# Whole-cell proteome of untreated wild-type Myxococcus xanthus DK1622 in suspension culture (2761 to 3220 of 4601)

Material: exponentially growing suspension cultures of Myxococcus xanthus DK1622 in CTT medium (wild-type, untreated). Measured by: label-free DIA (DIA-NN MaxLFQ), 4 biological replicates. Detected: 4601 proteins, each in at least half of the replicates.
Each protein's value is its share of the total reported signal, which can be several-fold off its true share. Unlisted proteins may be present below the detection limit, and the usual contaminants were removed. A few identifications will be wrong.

Lipoprotein (MXAN_4183): 33 ppm; UPF0033 domain-containing protein (MXAN_3207): 33 ppm; DAC domain-containing protein (MXAN_3199): 33 ppm; Putative helicase (MXAN_5482): 33 ppm; Peptidase, M20A family (MXAN_5106): 33 ppm; Tetratricopeptide repeat protein (MXAN_4590): 33 ppm; Glycosyl transferase, group 2 family protein (MXAN_5335): 33 ppm; 5-formyltetrahydrofolate cyclo-ligase (MXAN_2978): 33 ppm; Uncharacterized protein (MXAN_0248): 33 ppm; Alpha-ribazole-5'-phosphate phosphatase (cobC): 33 ppm; Glycine betaine/L-proline ABC transporter,periplasmic substrate-binding protein (MXAN_2251): 33 ppm; DnaK family protein (MXAN_3778): 33 ppm; Putative membrane protein (MXAN_3266): 33 ppm; UPF0178 protein MXAN_5526 (MXAN_5526): 33 ppm; Transcriptional regulator, AraC family (MXAN_6479): 33 ppm; Putative lipoprotein (MXAN_5243): 33 ppm; ABC transporter ATP-binding protein (MXAN_5168): 33 ppm; Enoyl-CoA hydratase/isomerase family protein (MXAN_5549): 32 ppm; Pirin family protein (MXAN_4357): 32 ppm; CHAT domain-containing protein (MXAN_7288): 32 ppm; ATPase, AAA family (MXAN_2895): 32 ppm; Putative general secretory pathway protein K (MXAN_2505): 32 ppm; Neutral/alkaline non-lysosomal ceramidase N-terminal domain-containing protein (MXAN_1104): 32 ppm; Metallo-beta-lactamase domain-containing protein (MXAN_3666): 32 ppm; Putative lipoprotein (MXAN_5689): 32 ppm; PqqD family protein (MXAN_3727): 32 ppm; Chemotaxis protein CheY (cheY): 32 ppm; Tyrosine-protein kinase MasK (masK): 32 ppm; Deoxynucleoside kinase family protein (MXAN_2591): 32 ppm; YhaN AAA domain-containing protein (MXAN_0148): 32 ppm.
Putative shikimate kinase (MXAN_3524): 32 ppm; Tetratricopeptide repeat protein (MXAN_4775): 32 ppm; TPR domain protein (MXAN_1144): 32 ppm; Sensory box histidine kinase/response regulator (MXAN_4445): 32 ppm; Putative lipoprotein (MXAN_7023): 32 ppm; Non-ribosomal peptide synthase (MXAN_4596): 32 ppm; Response regulator/GGDEF domain protein (MXAN_5340): 32 ppm; Metallophosphoesterase (MXAN_0267): 32 ppm; Putative multidrug resistance protein NorM (MXAN_7022): 32 ppm; Putative lipoprotein (MXAN_3045): 32 ppm; Tetratricopeptide repeat protein (MXAN_1423): 32 ppm; Putative phosphomevalonate kinase (MXAN_5017): 32 ppm; Glycosyl transferase, group 1 family protein (MXAN_4614): 32 ppm; Sigma-54 dependent DNA-binding response regulator (MXAN_4580): 32 ppm; DNA-binding response regulator, Fis family (MXAN_6980): 32 ppm; Uncharacterized protein (MXAN_1592): 32 ppm; Glycerol-3-phosphate acyltransferase (plsY): 32 ppm; Uncharacterized protein (MXAN_6794): 32 ppm; Ankyrin repeat protein (MXAN_2162): 32 ppm; Uncharacterized protein (MXAN_0758): 32 ppm; Uncharacterized protein (MXAN_2365): 32 ppm; Uncharacterized protein (MXAN_3237): 32 ppm; Ompa-related protein (MXAN_6415): 32 ppm; DUF503 domain-containing protein (MXAN_2069): 32 ppm; Transcriptional regulator, MarR family (MXAN_6646): 32 ppm; Cyclic nucleotide-binding domain protein (MXAN_7041): 32 ppm; Class II glutamine amidotransferase domain protein (MXAN_4346): 32 ppm; Cyclic nucleotide-binding domain protein (MXAN_7042): 32 ppm; Putative methyltransferase (MXAN_4597): 32 ppm; Fungal lipase-type domain-containing protein (MXAN_3434): 32 ppm.
Tetratricopeptide repeat/ClpX C4-type zinc finger protein (MXAN_4216): 32 ppm; Dihydropteroate synthase (folP): 31 ppm; Methyltransferase type 11 domain-containing protein (MXAN_0204): 31 ppm; Putative ABC transporter, permease protein (MXAN_0108): 31 ppm; Response regulator/DnaJ domain protein (MXAN_4717): 31 ppm; Oxidoreductase, short-chain dehydrogenase/reductase family (MXAN_1520): 31 ppm; Thiamine-monophosphate kinase (thiL): 31 ppm; Putative ribosome biogenesis GTPase RsgA (rsgA): 31 ppm; Acyltransferase domain protein (MXAN_1596): 31 ppm; ThiS family protein (MXAN_4067): 31 ppm; tRNA pseudouridine synthase A (truA): 31 ppm; ABC transporter, ATP-binding protein (MXAN_4750): 31 ppm; Calcineurin-like phosphoesterase domain-containing protein (MXAN_4186): 31 ppm; GSPII_E domain/HD domain/response regulator (MXAN_2807): 31 ppm; Cation efflux family protein (MXAN_3043): 31 ppm; ABC transporter, ATP-binding protein (MXAN_4878): 31 ppm; Aldehyde dehydrogenase family protein (MXAN_2841): 31 ppm; Peptidase, M61 (Glycyl aminopeptidase) family (MXAN_2577): 31 ppm; Fe2OG dioxygenase domain-containing protein (MXAN_2308): 31 ppm; Putative bis(5'-nucleosyl)-tetraphosphatase, symmetrical (MXAN_7163): 31 ppm; Conserved domain protein (MXAN_4798): 31 ppm; Putative lipoprotein (MXAN_0376): 31 ppm; Uncharacterized protein (MXAN_4970): 31 ppm; Transcriptional regulator, TetR family (MXAN_6369): 31 ppm; DUF2378 family protein (MXAN_4076): 31 ppm; Uncharacterized protein (MXAN_0103): 31 ppm; VWA domain-containing protein (MXAN_3786): 31 ppm; DUF3592 domain-containing protein (MXAN_3887): 31 ppm; Putative membrane protein (MXAN_3749): 31 ppm; Ubiquinone biosynthesis protein (MXAN_0508): 31 ppm.
Thioesterase (MXAN_3396): 31 ppm; DUF1552 domain-containing protein (MXAN_4109): 31 ppm; Dual specificity phosphatase (MXAN_0448): 31 ppm; Protease B (prtB): 31 ppm; Uncharacterized protein (MXAN_4448): 31 ppm; PBS lyase (MXAN_6493): 31 ppm; Pirin family protein (MXAN_4111): 31 ppm; Uncharacterized protein (MXAN_3801): 31 ppm; Putative prepilin-type N-terminal cleavage/methylation domain protein (MXAN_1368): 30 ppm; Ser/Thr protein phosphatase family protein (MXAN_6383): 30 ppm; Uncharacterized protein (MXAN_4466): 30 ppm; Acetyltransferase, GNAT family (MXAN_3222): 30 ppm; Histidine kinase (MXAN_0720): 30 ppm; STAS domain-containing protein (MXAN_0670): 30 ppm; Uncharacterized protein (MXAN_2436): 30 ppm; Putative lipoprotein (MXAN_6577): 30 ppm; Threonylcarbamoyl-AMP synthase (MXAN_1545): 30 ppm; Uncharacterized protein (MXAN_3158): 30 ppm; Sulfatase family protein (MXAN_1040): 30 ppm; Molecular chaperone DnaJ (MXAN_5865): 30 ppm; Polyketide cyclase (MXAN_6187): 30 ppm; Histidine kinase (MXAN_1077): 30 ppm; ABC1 domain protein (MXAN_0725): 30 ppm; Oxidoreductase, short-chain dehydrogenase/reductase family (MXAN_1977): 30 ppm; Putative lipoprotein (MXAN_0186): 30 ppm; Peptidyl-prolyl cis-trans isomerase (MXAN_4676): 30 ppm; Uncharacterized protein (MXAN_1395): 30 ppm; Sensor histidine kinase/response regulator (MXAN_2606): 30 ppm; DUF4336 domain-containing protein (MXAN_3981): 30 ppm; Methyltransferase domain-containing protein (MXAN_1348): 30 ppm.
ABC transporter, ATP-binding protein (MXAN_7226): 30 ppm; Uncharacterized protein (MXAN_4441): 30 ppm; FliP/MopC/SpaP family protein (MXAN_2447): 30 ppm; DUF4350 domain-containing protein (MXAN_2476): 30 ppm; Uncharacterized protein (MXAN_3120): 30 ppm; Glycosyl transferase, group 1 family protein (MXAN_4712): 30 ppm; Gliding motility protein (MXAN_6703): 30 ppm; Isocitrate lyase (aceA): 30 ppm; Putative serine/threonine protein kinase (MXAN_1297): 30 ppm; DedA family protein (MXAN_3781): 30 ppm; PilR2 (pilR2): 30 ppm; Carboxyl-terminal protease family protein (MXAN_5744): 30 ppm; PilZ domain-containing protein (MXAN_3788): 30 ppm; DUF2381 family protein (MXAN_4483): 30 ppm; Putative serine/threonine protein kinase (MXAN_6312): 30 ppm; HIT domain-containing protein (MXAN_0521): 30 ppm; N6 adenine-specific DNA methyltransferase (MXAN_1864): 30 ppm; Amino acid ABC transporter, permease protein/periplasmic amino acid-binding protein, His/Glu/Gln/Arg/opine family (MXAN_5503): 29 ppm; NAD(P)-binding domain-containing protein (MXAN_7254): 29 ppm; Non-ribosomal peptide synthase (MXAN_4532): 29 ppm; Phosphotransferase (MXAN_1290): 29 ppm; Putative membrane protein (MXAN_2576): 29 ppm; HAMP domain/HD domain protein (MXAN_2061): 29 ppm; YdhG-like domain-containing protein (MXAN_1652): 29 ppm; SWIM zinc finger domain protein (MXAN_6260): 29 ppm; Serine/threonine kinase family protein (MXAN_5045): 29 ppm; Heat-inducible transcription repressor HrcA (hrcA): 29 ppm; DUF2314 domain-containing protein (MXAN_3332): 29 ppm; 6-aminohexanoate-cyclic-dimer hydrolase (nylA): 29 ppm; Acylphosphatase (acyP): 29 ppm.
DUF4230 domain-containing protein (MXAN_6327): 29 ppm; DUF72 domain-containing protein (MXAN_4682): 29 ppm; Response regulator receiver domain/DnaJ domain protein (MXAN_1429): 29 ppm; Serine/threonine protein kinase (MXAN_4017): 29 ppm; Transcriptional regulator, TetR family (MXAN_5545): 29 ppm; Phosphomethylpyrimidine kinase (thiD): 29 ppm; Adventurous gliding motility protein CglF (MXAN_4868): 29 ppm; Aldehyde dehydrogenase (MXAN_0625): 29 ppm; Uncharacterized protein (MXAN_5190): 29 ppm; Putative membrane protein (MXAN_6594): 29 ppm; DUF547 domain-containing protein (MXAN_6490): 29 ppm; Putative lipoprotein (MXAN_5380): 29 ppm; RDD family protein (MXAN_3116): 29 ppm; Putative serine/threonine protein kinase (MXAN_7269): 29 ppm; Putative chemotaxis protein methyltransferase CheR (MXAN_6031): 29 ppm; Cupin family protein (MXAN_0143): 29 ppm; Prepilin leader peptidase/N-methyltransferase (pilD): 29 ppm; S-adenosylmethionine:tRNA ribosyltransferase-isomerase (queA): 29 ppm; Carboxypeptidase regulatory-like domain-containing protein (MXAN_1927): 29 ppm; Protein HflC (hflC): 29 ppm; DUF3445 domain-containing protein (MXAN_7111): 29 ppm; Uncharacterized protein (MXAN_5090): 29 ppm; DNA polymerase IV (dinB): 29 ppm; Flagellar motor protein (MXAN_4440): 29 ppm; Mechanosensitive ion channel family protein (MXAN_5687): 29 ppm; tRNA (cytidine(34)-2'-O)-methyltransferase (trmL): 29 ppm; Putative serine/threonine protein kinase (MXAN_0960): 29 ppm; ATP-dependent helicase HrpB (hrpB): 29 ppm; MnmC-like methyltransferase domain-containing protein (MXAN_4584): 29 ppm; Cytochrome c-552 (MXAN_2209): 29 ppm.
Sigma-54 dependent DNA-binding reponse regulator Nla28 (nla28): 29 ppm; Glycosyl transferase, group 1 family protein (MXAN_2920): 29 ppm; PatA-like N-terminal domain-containing protein (MXAN_4739): 29 ppm; Histidine kinase (MXAN_6865): 28 ppm; Uncharacterized protein (MXAN_5177): 28 ppm; Pkn9 associate protein 1 (k9ap1): 28 ppm; Polysaccharide biosynthesis/export protein (MXAN_7417): 28 ppm; A/G-specific adenine glycosylase (mutY): 28 ppm; CheW-like domain-containing protein (MXAN_4462): 28 ppm; Lantibiotic dehydratase N-terminal domain-containing protein (MXAN_3624): 28 ppm; Efflux transporter, RND family, MFP subunit (MXAN_7147): 28 ppm; Acyl-CoA dehydrogenase family protein (MXAN_0797): 28 ppm; Putative esterase (MXAN_4935): 28 ppm, found in 3 of 4; Uncharacterized protein (MXAN_1142): 28 ppm; Uncharacterized protein (MXAN_1546): 28 ppm; Transporter, CorA metal ion transporter family (MXAN_3279): 28 ppm; Uncharacterized protein (MXAN_5973): 28 ppm; NAD glycohydrolase translocation F5/8 type C domain-containing protein (MXAN_2312): 28 ppm; Ribosomal RNA large subunit methyltransferase H (rlmH): 28 ppm; GDYXXLXY domain-containing protein (MXAN_5678): 28 ppm; Kinetoplast-associated protein (MXAN_2297): 28 ppm; Amidohydrolase (MXAN_5420): 28 ppm; RibD domain protein (MXAN_1801): 28 ppm; Ribosomal protein S6 modification protein (rimK): 28 ppm; Tetratricopeptide repeat protein (MXAN_1324): 28 ppm; Conserved domain protein (MXAN_2357): 28 ppm; Methyl-accepting protein RppA (rppA): 28 ppm; LPS-assembly protein LptD (lptD): 28 ppm; FtsK/SpoIIIE family protein (MXAN_1460): 28 ppm; Uncharacterized protein (MXAN_7065): 28 ppm.
Phosphotransferase enzyme family protein (MXAN_5897): 28 ppm; Putative serine/threonine protein kinase (MXAN_4482): 28 ppm; ABC transporter, ATP-binding protein (MXAN_0250): 28 ppm; Uncharacterized protein (MXAN_6625): 28 ppm; Hydrolase, NUDIX family (MXAN_1246): 28 ppm; ABC1 domain protein (MXAN_3899): 28 ppm; Putative cation transporter/universal stress family protein (MXAN_0260): 28 ppm; Conserved domain protein (MXAN_4056): 28 ppm; Putative DNA-binding regulatory protein (MXAN_6010): 28 ppm; Putative lipoprotein (MXAN_4367): 28 ppm; Phosphatase, Ppx/GppA family (MXAN_6322): 28 ppm; PLD phosphodiesterase domain-containing protein (MXAN_4280): 27 ppm; Uncharacterized protein (MXAN_3633): 27 ppm; JmjC domain protein (MXAN_4411): 27 ppm, found in 3 of 4; TonB domain protein (MXAN_6997): 27 ppm; Putative DNA-binding domain-containing protein (MXAN_4954): 27 ppm; GDSL-like lipase/acylhydrolase (MXAN_2996): 27 ppm; Acetyltransferase, GNAT family (MXAN_6182): 27 ppm; Uracil-DNA glycosylase, family 4 (MXAN_4393): 27 ppm; Metallo-beta-lactamase family protein (MXAN_5721): 27 ppm; Patatin-like phospholipase family protein (MXAN_2988): 27 ppm; DNA-binding response regulator (MXAN_4164): 27 ppm; Methyltransferase type 11 domain-containing protein (MXAN_5055): 27 ppm; General secretory system II protein E, N-terminal domain protein (MXAN_3836): 27 ppm; Conserved domain protein (MXAN_4154): 27 ppm; Methyltransferase, CheR family (MXAN_0713): 27 ppm; Transcriptional regulator, AraC family (MXAN_0631): 27 ppm; Knr4/Smi1-like domain-containing protein (MXAN_6559): 27 ppm; Putative lipoprotein (MXAN_4653): 27 ppm; Putative esterase (MXAN_7021): 27 ppm.
Sigma-54 dependent DNA-binding response regulator MrpB (mrpB): 27 ppm; Non-ribosomal peptide synthetase (MXAN_4079): 27 ppm; 5'-nucleotidase family protein (MXAN_4364): 27 ppm; diacylglycerol O-acyltransferase (MXAN_1127): 27 ppm; Serine/threonine protein kinase (MXAN_7251): 27 ppm; Tetratricopeptide repeat protein (MXAN_2619): 27 ppm; Putative lipoprotein (MXAN_5683): 27 ppm; Putative helicase, ATP-dependent (MXAN_6101): 27 ppm; Putative transcriptional regulator (MXAN_6103): 27 ppm; Winged helix DNA-binding domain-containing protein (MXAN_3125): 27 ppm; Putative serine/threonine protein kinase (MXAN_5886): 27 ppm; EAL domain protein (MXAN_2424): 27 ppm; EAL domain protein (MXAN_2530): 27 ppm; Uncharacterized protein (MXAN_3457): 27 ppm; Sensor histidine kinase/response regulator (MXAN_7206): 27 ppm; GMC family oxidoreductase (MXAN_1340): 27 ppm; Uncharacterized protein (MXAN_4241): 27 ppm; ATP-dependent helicase, DEAD/DEAH box family (MXAN_3833): 27 ppm; Rieske domain-containing protein (MXAN_7207): 27 ppm; PBS lyase HEAT repeat-like domain protein (MXAN_3058): 27 ppm; DUF2381 family protein (MXAN_4374): 27 ppm; Glycosyl transferase, group 2 family protein (MXAN_1036): 27 ppm; MoxR-vWA-beta-propeller ternary system domain-containing protein (MXAN_7010): 27 ppm; RNA polymerase sigma-70 factor, group 3 (MXAN_0233): 27 ppm; Uncharacterized protein (MXAN_6250): 27 ppm; Fructokinase (cscK): 26 ppm; Response regulator (MXAN_4645): 26 ppm; Uncharacterized protein (MXAN_7134): 26 ppm; FAD-binding domain protein (MXAN_4302): 26 ppm; Putative long-chain-fatty-acid-CoA ligase (MXAN_0216): 26 ppm.
Response regulator/GGDEF domain protein (MXAN_7362): 26 ppm; HAD-superfamily subfamily IB hydrolase, TIGR01490 (MXAN_2679): 26 ppm; Uncharacterized protein (MXAN_6116): 26 ppm; Dolichyl-phosphate-mannose-protein mannosyltransferase family protein (MXAN_5585): 26 ppm; Putative xanthine dehydrogenase accessory factor (MXAN_3144): 26 ppm; Histidine kinase (MXAN_6117): 26 ppm; Putative glycosyl hydrolase (MXAN_7450): 26 ppm; G domain-containing protein (MXAN_6616): 26 ppm; Putative sporulation initiation inhibitor protein (MXAN_3920): 26 ppm; Transcriptional regulator, ArsR family (MXAN_6233): 26 ppm; DUF58 domain-containing protein (MXAN_6611): 26 ppm; DUF58 domain-containing protein (MXAN_4679): 26 ppm; FHA domain protein (MXAN_3404): 26 ppm; AgmX/PglI C-terminal domain-containing protein (MXAN_1268): 26 ppm; Na+/H+ ion antiporter (MXAN_3862): 26 ppm; Putative anti-sigma factor antagonist (MXAN_5613): 26 ppm; Catalase (katE): 26 ppm; Putative lipoprotein (MXAN_4108): 26 ppm; Sensory box histidine kinase (MXAN_6866): 26 ppm; PNPLA domain-containing protein (MXAN_3565): 26 ppm; Nuclease SbcCD, C subunit (sbcC): 26 ppm; Metallo-beta-lactamase family protein (MXAN_5720): 26 ppm; Histidine kinase (MXAN_3343): 26 ppm; Hydrolase, alpha/beta fold family (MXAN_7232): 26 ppm; Histidine kinase (MXAN_3812): 26 ppm; Putative membrane protein (MXAN_1621): 26 ppm; Uncharacterized protein (MXAN_6451): 26 ppm; PilZ domain-containing protein (MXAN_5615): 26 ppm; RNA methylase family protein (MXAN_6018): 26 ppm; Putative NADH dehydrogenase/NAD(P)H nitroreductase MXAN_7067 (MXAN_7067): 26 ppm.
Carotenoid synthesis regulator CarF (carF): 26 ppm; Beta lactamase family protein (MXAN_7171): 26 ppm; Putative hydrolase (MXAN_1138): 26 ppm; Peptidase, M4 (Thermolysin) family (MXAN_2754): 26 ppm; Uncharacterized protein (MXAN_1165): 26 ppm; YcaO-like fatty acid binding domain protein (MXAN_2397): 26 ppm; tRNA threonylcarbamoyladenosine biosynthesis protein TsaE (MXAN_4348): 26 ppm; DNA-cytosine methyltransferase (MXAN_3598): 26 ppm; HAD-superfamily hydrolase, subfamily IIB (MXAN_3281): 26 ppm; Argininosuccinate lyase (argH): 26 ppm; Conserved domain protein (MXAN_2797): 26 ppm; Histidine kinase (MXAN_0245): 26 ppm; Isochorismate synthase (MXAN_3646): 26 ppm; Sulfatase-modifying factor 1 (MXAN_7471): 26 ppm; TonB family protein (MXAN_5755): 26 ppm; HflK protein (hflK): 25 ppm; Selenocysteine-specific translation elongation factor (selB): 25 ppm; Phospholipase C/D domain-containing protein (MXAN_4962): 25 ppm; Putative lipoprotein (MXAN_3500): 25 ppm; Putative serine/threonine protein kinase (MXAN_2177): 25 ppm; G domain-containing protein (MXAN_6892): 25 ppm; UDP-N-acetylglucosamine 2-epimerase (MXAN_1101): 25 ppm; Histidine kinase (MXAN_0938): 25 ppm; Putative anthranilate synthase, glutamine amidotransferase component (MXAN_6071): 25 ppm; Uncharacterized protein (MXAN_5987): 25 ppm; Sigma-54 dependent DNA-binding response regulator (MXAN_4196): 25 ppm; FliH family protein (MXAN_2441): 25 ppm; Class I glutamine amidotransferase family protein (MXAN_3825): 25 ppm; DUF3037 domain-containing protein (MXAN_0651): 25 ppm; Transcription-repair-coupling factor (mfd): 25 ppm.
Alpha-2-macroglobulin domain-containing protein (MXAN_0813): 25 ppm; Imidazoleglycerol-phosphate dehydratase (hisB): 25 ppm; Aldehyde dehydrogenase family protein (MXAN_2326): 25 ppm; Uncharacterized protein (MXAN_2343): 25 ppm; Oxidoreductase, zinc-binding dehydrogenase family (MXAN_4266): 25 ppm; Serine/threonine kinase family protein (MXAN_0117): 25 ppm; Microbial-type PARG catalytic domain-containing protein (MXAN_6120): 25 ppm; Histidine kinase (MXAN_6971): 25 ppm; Putative membrane protein (MXAN_3251): 25 ppm; DUF2378 family protein (MXAN_2387): 25 ppm; Pseudouridine synthase (MXAN_2548): 25 ppm; Serine/threonine kinase family protein (MXAN_0933): 25 ppm; Glycosyltransferase, MGT family (MXAN_0300): 25 ppm; Uncharacterized protein (MXAN_6650): 25 ppm; DNA-binding response regulator PhoP3 (phoP3): 25 ppm; Thiol-disulfide oxidoreductase DCC (MXAN_4998): 25 ppm; Uracil phosphoribosyltransferase (MXAN_0123): 25 ppm; DUF2169 domain-containing protein (MXAN_2096): 25 ppm; Di-haem cytochrome-c peroxidase (MXAN_7213): 25 ppm; Uncharacterized protein (MXAN_4744): 25 ppm; Transcriptional regulator (MXAN_6778): 25 ppm; Uncharacterized protein (MXAN_7350): 25 ppm; DUF3108 domain-containing protein (MXAN_4656): 25 ppm; Urea amidolyase-like protein (MXAN_1567): 25 ppm; ABC transporter, ATP-binding protein (MXAN_2833): 24 ppm; XdhC/CoxI family protein (MXAN_6109): 24 ppm; Glyoxalase (MXAN_2224): 24 ppm; DTW domain protein (MXAN_2028): 24 ppm; Putative permease (MXAN_1605): 24 ppm; Serine/threonine protein kinase (MXAN_4842): 24 ppm.
Conserved domain protein (MXAN_6904): 24 ppm; Transcriptional regulator, TetR family (MXAN_0090): 24 ppm; Conserved domain protein (MXAN_3408): 24 ppm; SsuA/THI5-like domain-containing protein (MXAN_5702): 24 ppm; Phosphoglycerate mutase family protein (MXAN_6070): 24 ppm; Efflux transporter, RND family, MFP subunit (MXAN_0666): 24 ppm; Hydrolase, alpha/beta fold family (MXAN_6097): 24 ppm; DinB-like domain-containing protein (MXAN_1647): 24 ppm; S-adenosylmethionine-dependent methyltransferase domain-containing protein (MXAN_5117): 24 ppm; Amidohydrolase-related domain-containing protein (MXAN_5572): 24 ppm; Peptidase M10 metallopeptidase domain-containing protein (MXAN_2678): 24 ppm; Peptidase, M19 family (MXAN_3638): 24 ppm; AAA+ ATPase domain-containing protein (MXAN_4873): 24 ppm; ABC transporter, periplasmic substrate-binding protein (MXAN_7114): 24 ppm; Histidine kinase (MXAN_4246): 24 ppm; DNA helicase (MXAN_2617): 24 ppm; AttH domain-containing protein (MXAN_6767): 24 ppm; OmpA family protein (MXAN_4722): 24 ppm; DUF4350 domain-containing protein (MXAN_6476): 24 ppm; Uncharacterized protein (MXAN_3392): 24 ppm; Metal transporter (MXAN_3447): 24 ppm; DUF2381 family protein (MXAN_1232): 24 ppm; Serine/threonine protein kinase (MXAN_1896): 24 ppm; Putative phosphomethylpyrimidine kinase (MXAN_5085): 24 ppm; ABC transporter, ATP-binding protein (MXAN_6003): 24 ppm; Ser/Thr protein phosphatase family protein (MXAN_1272): 24 ppm; Sensor histidine kinase (MXAN_4071): 24 ppm; Outer membrane protein beta-barrel domain-containing protein (MXAN_7032): 24 ppm; Amidohydrolase 3 domain-containing protein (MXAN_2223): 24 ppm; Radical SAM domain protein (MXAN_4603): 24 ppm.
Putative transporter (MXAN_0532): 24 ppm; Putative hydrolase (MXAN_5486): 24 ppm; Putative lipoprotein (MXAN_7184): 24 ppm; TIGR02270 family protein (MXAN_0043): 24 ppm; Putative transcriptional regulator (MXAN_3436): 24 ppm; Hydrolase, NUDIX family (MXAN_6513): 24 ppm; PfaD family protein (MXAN_3934): 24 ppm; Amidohydrolase family protein (MXAN_1379): 24 ppm; Deoxynucleoside kinase family protein (MXAN_3331): 24 ppm; Histidine kinase (MXAN_5184): 24 ppm; Ribosomal RNA small subunit methyltransferase J (MXAN_3707): 24 ppm; Adventurous gliding motility protein AgmG (agmG): 24 ppm; Ig-like domain-containing protein (MXAN_4439): 24 ppm; Cytochrome P450 family protein (MXAN_4919): 24 ppm; Peptide ABC transporter substrate-binding protein (MXAN_5183): 24 ppm; Molybdate ABC transporter, periplasmic molybdate-binding protein (modA): 24 ppm; Methyltransferase domain-containing protein (MXAN_2333): 24 ppm; Membrane protein, TerC family (MXAN_3478): 24 ppm; ABC transporter, ATP-binding protein (MXAN_5712): 24 ppm; Sigma-54 dependent DNA-binding response regulator (MXAN_0172): 23 ppm; Glycosyltransferase subfamily 4-like N-terminal domain-containing protein (MXAN_1033): 23 ppm; Uncharacterized protein (MXAN_1055): 23 ppm; Uncharacterized protein (MXAN_0137): 23 ppm; HNH endonuclease domain protein (MXAN_3347): 23 ppm; Uncharacterized protein (MXAN_6329): 23 ppm; Putative methyl-accepting chemotaxis protein (MXAN_6938): 23 ppm; DUF1330 domain-containing protein (MXAN_2753): 23 ppm; Cell surface protein (MXAN_4442): 23 ppm; Putative lipoprotein (MXAN_5337): 23 ppm; Putative lipoprotein (MXAN_0447): 23 ppm.
Uncharacterized protein (MXAN_0231): 23 ppm; RNA 3'-terminal phosphate cyclase (rtcA): 23 ppm; Protein arginine N-methyltransferase domain-containing protein (MXAN_4412): 23 ppm; Dual-specificity RNA methyltransferase RlmN 2 (rlmN2): 23 ppm; Serine/threonine protein kinase (MXAN_5176): 23 ppm; DnaJ domain/tetratricopeptide repeat domain protein (MXAN_1145): 23 ppm; Tetratricopeptide repeat protein (MXAN_2776): 23 ppm; Bacterial lipid A biosynthesis acyltransferase (MXAN_1057): 23 ppm; Hypothetical adventurous gliding motility protein AgmN (agmN): 23 ppm; Histidine-specific methyltransferase SAM-dependent domain-containing protein (MXAN_7473): 23 ppm; Putative peptidase, S37 family (MXAN_2253): 23 ppm; Sigma-54 dependent transcriptional regulator, Fis family (MXAN_1565): 23 ppm; Stage II sporulation protein M (MXAN_3115): 23 ppm; Glycosyl transferase, group 2 family protein (MXAN_1037): 23 ppm; ABC transporter substrate-binding protein (MXAN_6985): 23 ppm; RibD domain protein (MXAN_4511): 23 ppm; Cyclic nucleotide-binding domain protein (MXAN_1953): 23 ppm; Putative lipoprotein (MXAN_1337): 23 ppm; Serine/threonine protein kinase (MXAN_7370): 23 ppm; Sensory box histidine kinase/response regulator (MXAN_2317): 23 ppm; Uncharacterized protein (MXAN_2440): 23 ppm; RCC1 repeat domain protein (MXAN_5448): 23 ppm; DUF1285 domain-containing protein (MXAN_1440): 23 ppm; DUF4384 domain-containing protein (MXAN_7215): 23 ppm; Immunity MXAN-0049 protein domain-containing protein (MXAN_0118): 23 ppm; Adventurous gliding motility protein AgmJ (agmJ): 23 ppm; Aha1 domain family protein (MXAN_3391): 23 ppm; Immunity MXAN-0049 protein domain-containing protein (MXAN_7452): 23 ppm; Putative glutathione S-transferase (MXAN_3623): 23 ppm; RNA polymerase sigma-70 factor, ECF subfamily (MXAN_6058): 23 ppm.
Uncharacterized protein (MXAN_7447): 23 ppm; ATP-dependent helicase HrpA (hrpA): 23 ppm; Malto-oligosyltrehalose trehalohydrolase (treZ): 23 ppm; Putative ABC transporter, permease/ATP-binding protein (MXAN_4716): 23 ppm; Hydrolase, NUDIX family (MXAN_3769): 23 ppm; DNA methylase N-4/N-6 domain-containing protein (MXAN_0157): 23 ppm, found in 3 of 4; Putative transporter (MXAN_4903): 23 ppm; Uncharacterized protein (MXAN_1353): 23 ppm; Histidine kinase (MXAN_0196): 23 ppm; PilZ domain-containing protein (MXAN_0833): 23 ppm.